Title: Blood neutrophil proteins in human survivors of acute respiratory distress syndrome versus healthy controls

Neutrophils were isolated from the blood of people 3–6 months after hospital admission with moderate to severe acute respiratory distress syndrome (ARDS), and from healthy volunteers. Neutrophils are short-lived, so any lasting difference has to be carried by their bone-marrow progenitors. The study proposes that systemic hypoxia during ARDS reprograms these progenitors through loss of the activating histone mark H3K4me3. Proteins were measured by label-free data-independent mass spectrometry.

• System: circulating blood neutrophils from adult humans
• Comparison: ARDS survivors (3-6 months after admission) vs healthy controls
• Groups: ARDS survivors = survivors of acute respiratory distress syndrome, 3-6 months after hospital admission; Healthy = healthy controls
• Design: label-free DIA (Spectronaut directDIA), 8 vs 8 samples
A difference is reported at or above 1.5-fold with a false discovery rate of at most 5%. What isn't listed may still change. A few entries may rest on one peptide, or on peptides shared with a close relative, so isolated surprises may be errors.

Of 4329 proteins compared, 9 were higher and 6 lower in “ARDS survivors” than in “Healthy”.

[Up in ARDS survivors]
• ERLIN2  4.3×, 8/8 agree, q=0.005
• PIK3R5  2.7×, 8/8 agree, q=0.005
• YKT6  2.6×, 8/8 agree, q=0.004
• AP5M1  2.6×, 8/8 agree, q=0.04
• ZMAT2  2×, 8/8 agree, q=0.03
• COPS4  1.6×, 8/8 agree, q=0.001
• SGTA  1.5×, 8/8 agree, q=0.03
• RAD23A  1.5×, 8/8 agree, q=0.03
• CNOT9  1.5×, 8/8 agree, q=0.03

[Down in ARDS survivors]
• ACSF2  3.6×, 7/7 agree, q=0.04
• EXOC8  3.2×, 8/8 agree, q=0.0003
• PIGK  3.1×, 8/8 agree, q=0.01
• SIGLEC7  2.7×, 8/8 agree, q=0.001
• DAPP1  2.1×, 8/8 agree, q=0.004
• PPIL1  1.8×, 8/8 agree, q=0.005

Changes that pass the test include a higher PI3K regulatory subunit PIK3R5 and a lower inhibitory receptor SIGLEC7 in survivors. No azurophilic granule proteins are among the largest changes, although the study reports a contraction of the azurophilic granule cargo taken as a whole.